## Arabidopsis thaliana RPL21E (Large ribosomal subunit protein eL21x/eL21w) [Q9FDZ9]

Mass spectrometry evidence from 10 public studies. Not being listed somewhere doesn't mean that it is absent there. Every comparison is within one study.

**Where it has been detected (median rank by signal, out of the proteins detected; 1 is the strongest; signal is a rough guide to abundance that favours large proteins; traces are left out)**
• embryo | no. 120 of 1900 (1 study)
• whole plant | no. 780 of 7500 (2 studies, 290 to 1300)
• seed | no. 460 of 1400 (1 study)
• leaf | no. 770 of 2800 (4 studies, 390 to 1200)
• dry seed | no. 990 of 2800 (1 study)

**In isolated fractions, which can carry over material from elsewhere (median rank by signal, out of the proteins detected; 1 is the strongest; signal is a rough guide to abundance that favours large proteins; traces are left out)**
• cultured cells, clathrin-coated vesicles | no. 520 of 3400 (1 study)